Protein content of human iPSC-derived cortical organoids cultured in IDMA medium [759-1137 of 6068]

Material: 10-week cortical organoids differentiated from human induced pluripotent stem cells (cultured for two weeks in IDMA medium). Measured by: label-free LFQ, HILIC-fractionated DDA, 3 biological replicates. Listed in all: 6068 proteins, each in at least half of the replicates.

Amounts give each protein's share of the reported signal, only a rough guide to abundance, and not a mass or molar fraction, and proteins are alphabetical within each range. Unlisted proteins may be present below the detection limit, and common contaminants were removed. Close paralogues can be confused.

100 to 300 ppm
Lethal(3)malignant brain tumor-like protein 1 (A0A590UK80); ABCE1; ABI2; ABR; ACAT1; ACIN1; ACO1; ACOT7; ACP1; ACTN1; ACTR1B; ADAR; AFG3L2; AGPS; AHCYL1; AK4; AKR1C2; ALDH18A1; ALDH1B1; ALDH6A1; ALDH9A1; ALYREF; ANKLE2; AP1B1.
AP2M1; AP3M1; APEH; APP; ARCN1; ARF4; ARHGAP21; ARHGEF2; ARHGEF7; ARPC5; ARPC5L; ATL1; ATL2; ATP6V0D1; ATP8A1; ATXN2L; BCAN; BCLAF1; BLMH; BLTP3A; BLVRA; BRD3; BSG; BZW2.
CAD; CADM2; CADPS; CALB1; CALM3/CALM2/CALM1; CALU; CAMK2D; CAMK2G; CAMSAP1; CAMSAP3; CAP2; CAPN1; CD81; CDC5L; CEND1; CHMP4B; CHORDC1; CIRBP; CKMT1A; CLASP1; CLIC1; CLIP1; CLPB; CLTA.
CNOT1; COPE; COPG1; COPG2; COPS2; COPS3; COPS4; COPS6; COPZ1; CPSF6; CRACD; CRK; CRKL; CRYM; CRYZ; CSNK2A2; CSRP2; CTNNA2; CTPS1; CTSD; CTTN; CUL1; CYC1; CYRIB.
DBNL; DCLK2; DCTN3; DDT/DDTL; DDX46; DEK; DHX30; DIP2B; DIP2C; DLG2; DLG3; DNAJA2; DNAJC6; DOCK7; DPP3; DPP6; ECH1; EEA1; EEF1A2; EIF2S2; EIF3F; EIF3L; EIF4B; EIF4H.
EIF5; EIF5B; EMC1; EML1; EML4; EPHX1; EPN1; EPS15L1; ERC1; ERP29; ERP44; ETFA; ETFB; EXOC4; FABP5; FAM169A; FAM171A2; FKBP3; FLOT1; FLOT2; FSD1L; GALC; GATD3; GCN1.
GDA; GDAP1; GFAP; GFPT1; GGH; GLG1; GLRX3; GLS; GMFB; GMPS; GNB4; GNL1; GPHN; GPM6B; GPS1; GPSM1; GSK3A; GSK3B; GSTP1; GTPBP1; HADHB; HCFC1; HDAC2; HEXB.
HMGA1; HMGB3; HPCAL1; HSDL2; HSPA12A; HSPA4L; HSPB1; IDI1; IGF2BP2; INPP4A; IQGAP2; ITPA; KARS1; KIF1A; KIF3B; KPNA4; LAP3; LMAN1; LONP1; LRRC40; LSM2; LSS; LYPLA2; MACROD1.
MAGOHB; MANF; MAOA; MAP2K2; MAP4K4; MAPRE2; MAPRE3; MARK1; MOGS; MTDH; MYO6; NAA15; NADK2; NAE1; NANS; NASP; NCS1; NDRG4; NDUFA10; NDUFA8; NDUFA9; NDUFS3; NEDD8-MDP1; NIT2.
NOMO2/NOMO3; NOP56; NOP58; NRCAM; NRP2; NT5DC3; NUP93; NUTF2; OGT; OXSR1; PAICS; PAK3; PCDH1; PCLO; PDE12; PDHB; PDS5B; PDXK; PGAM5; PGAP1; PGLS; PGM1; PHPT1; PICALM.
PITHD1; PITRM1; PLAA; PLCG1; PLD3; PLXNA2; PPA2; PPFIA2; PPIB; PPP1R21; PPP1R7; PPP1R9B; PPP2CB; PPP2R5D; PPP3CB; PPP3R1; PPP5C; PRKCA; PRMT1; PRMT5; PSAP; PSAT1; PSD3; PSMB1.
PSMB3; PSMC3; PSMC6; PSMD12; PSMD8; PSME1; PTGFRN; PTPA; PTPN23; PTPRF; PTPRS; PUF60; PYCR1; QDPR; RAB35; RAB3A; RAB3D; RAB5C; RAD23B; RALY; RBM4; RCN1; RHOB; RNH1.
RO60; RPA1; RPL10A; RPL21; RPL23; RPL26; RPL27A; RPL8; RPS10; RPS17; RPS18; RPS19; RPS26/RPS26P11; RPS6; RPS7; SAMM50; SARNP; SCFD1; SEC23A; SEC24C; SEC31A; SEPTIN9; SERPINH1; SF3A3.
SH3GLB2; SLC25A22; SLC35F1; SLK; SMARCA5; SMARCC2; SMC3; SMCHD1; SNCB; SNRNP70; SNRPD2; SNX12; SRC; SRGAP2; SRGAP3; SRI; SRP9; SRPK2; SRRM2; SRRT; SRSF2; SRSF5; SSBP1; SSRP1.
STOML2; STX12; SUGT1; SUPT16H; SV2A; SYNE2; SYP; SYT1; TALDO1; TANC2; TARS1; TLN1; TLN2; TMED10; TMED7/TICAM2; TMEM132A; TMPO; TNPO1; TNPO2; TOMM70; TPM4; TRIM3; TWF2; UBA2.
UBAP2L; UBE2M; UBE2V1; UBQLN1; UBQLN2; UCHL5; UQCRB; USP11; VPS26B; VPS29; WARS1; WASF1; WDR77; XPO7; YBX3; YLPM1; ZC2HC1A; ZFR; ZNF512.